== Caenorhabditis elegans Large ribosomal subunit protein uL18m (mrpl-18) [P34378] ==

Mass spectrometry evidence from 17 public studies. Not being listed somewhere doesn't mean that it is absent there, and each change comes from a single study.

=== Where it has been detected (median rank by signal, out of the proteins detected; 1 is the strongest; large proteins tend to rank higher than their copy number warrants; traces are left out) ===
- whole animal	#1500 of 5000 (3 studies, 1400 to 3200)
- gonad	#1400 of 2500 (1 study)
- L4 larva	#2100 of 6000 (1 study)
- whole organism	#2000 of 4800 (4 studies, 1500 to 2600)
- whole body	#2200 of 5200 (6 studies, 970 to 3300)
- young adult	#3100 of 5200 (2 studies, 2900 to 3400)

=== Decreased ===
- adult day 12 vs adult day 2, both control RNAi [whole adult Caenorhabditis elegans worms fed E. coli HT115]: 1.5-fold (n=5)

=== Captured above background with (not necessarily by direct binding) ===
- ENDU-2::EGFP pull-down vs control pull-down [anti-GFP immunoprecipitates from Caenorhabditis elegans animals]: quantified only in ENDU-2 IP (n=2)

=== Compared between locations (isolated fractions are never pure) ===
- gonad vs intestine, single-worm tissue [Caenorhabditis elegans]: 4.3-fold higher (n=6)